## Rattus norvegicus Estradiol 17-beta-dehydrogenase 11 (Hsd17b11) [Q6AYS8]

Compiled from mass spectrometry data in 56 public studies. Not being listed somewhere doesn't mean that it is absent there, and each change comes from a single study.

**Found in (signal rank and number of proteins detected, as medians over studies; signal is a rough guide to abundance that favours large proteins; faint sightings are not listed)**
  biotube graft  #340 of 1600 (1 study)
  liver  #540 of 3000 (12 studies, middle half 380 to 750)
  Sertoli cells  #690 of 4400 (1 study)
  trigeminal ganglion  #770 of 4800 (1 study)
  glomerulus  #980 of 6200 (1 study)
  NR8383 cells  #900 of 3700 (2 studies, 750 to 1100)
  primary hepatocytes  #740 of 2200 (1 study)
  NR8383 macrophages  #580 of 1300 (1 study)
  lung  #1200 of 5100 (3 studies, 1100 to 2700)
  bone marrow mesenchymal stromal cells  #1500 of 7300 (1 study)
  kidney tubules  #1400 of 5900 (1 study)
  cultured neuronal cells  #1600 of 6300 (1 study)
  cochlea  #1000 of 2000 (1 study)
  spinal cord  #1700 of 5500 (4 studies, 890 to 2500)
  cardiomyocyte-neuron co-culture  #1200 of 2500 (1 study)
  testis  #1400 of 3000 (4 studies, 1100 to 2700)
  colon  #1100 of 1800 (1 study)
  kidney  #1900 of 5100 (5 studies, 1600 to 3300)
  nucleus accumbens  #2200 of 5900 (2 studies, 1500 to 2800)
  frontal cortex  #2300 of 6700 (1 study)
  spermatocytes  #2000 of 4300 (1 study)
  neurointermediate lobe of pituitary  #2700 of 7400 (2 studies, 2300 to 3100)
  prostate  #2000 of 3900 (1 study)
  spermatids  #2200 of 4200 (1 study)
  ovary  #1600 of 2400 (1 study)
  cardiac fibroblasts  #1900 of 2800 (1 study)
  spleen  #1800 of 2600 (1 study)
  lateral septum  #2200 of 3800 (1 study)
  hippocampus  #3000 of 6800 (4 studies, 2700 to 4500)
  atrial cardiomyocytes  #2500 of 4400 (1 study)
  left atrium  #2800 of 5600 (1 study)
  thymus  #2400 of 3800 (1 study)
  brain  #2200 of 3200 (4 studies, 1700 to 4200)
  right atrium  #3000 of 5700 (1 study)
  heart  #3100 of 5400 (2 studies, 2600 to 3500)
  right ventricle  #3100 of 5300 (1 study)
  medial prefrontal cortex  #2800 of 4500 (1 study)
  left ventricle  #3200 of 5400 (1 study)

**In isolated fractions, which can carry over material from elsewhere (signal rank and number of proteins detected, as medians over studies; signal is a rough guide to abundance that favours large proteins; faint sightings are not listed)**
  liver, microsomes  #170 of 5400 (1 study)

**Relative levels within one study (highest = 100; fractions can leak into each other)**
  liver 100, testis 30, lung 22, brain 10, down to spleen 8
  microvascular fragment spheroids 100, angiotumoroids 73, tumor cell spheroids 47

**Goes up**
  MCAO with 14 days reperfusion vs sham [right cerebral cortex of adult rats]: 1.7x (n=4)
  spontaneously hypertensive vs Wistar Kyoto rats, both 30 weeks old [frontal cortex of 30-week-old rats]: 1.8x (n=4)
  Tbx18 transduction vs GFP transduction [neonatal rat ventricular myocytes in culture]: 1.7x (n=5)
  3D spheroid culture vs 2D monolayer culture [primary cells from DMBA-induced mammary tumours of female Wistar rats, expanded in culture]: 1.6x (n=5)
  cryoapplication spinal cord injury site vs intact (15 h) [spinal cord of adult Sprague-Dawley rats]: 1.9x (n=2)

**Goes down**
  doxorubicin vs saline [hearts of young Sprague-Dawley rats, males and females pooled]: 2.5x (n=6)
  pregnancy (day 18 of gestation) vs non-pregnant [liver of adult female Wistar rats]: 1.7x (n=7)

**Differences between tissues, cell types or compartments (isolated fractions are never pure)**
  brain vs liver [Rattus norvegicus]: 2.6x lower (n=3)
  cardiac fibroblasts vs cardiomyocytes [Rattus norvegicus]: 2.2x higher (n=3)
  kidney vs lung [Rattus norvegicus]: 2.4x lower (n=8, technical repeats)
  kidney vs liver [Rattus norvegicus]: 3.1x lower (n=3)
  liver vs brain [Rattus norvegicus]: 9.9x higher (n=8, technical repeats)
  skeletal muscle vs liver, both fresh frozen [Rattus norvegicus]: 3.7x lower (n=4)
  testis vs liver, both fresh frozen [Rattus norvegicus]: 1.8x lower (n=4)
  testis vs liver [Rattus norvegicus]: 2x lower (n=3)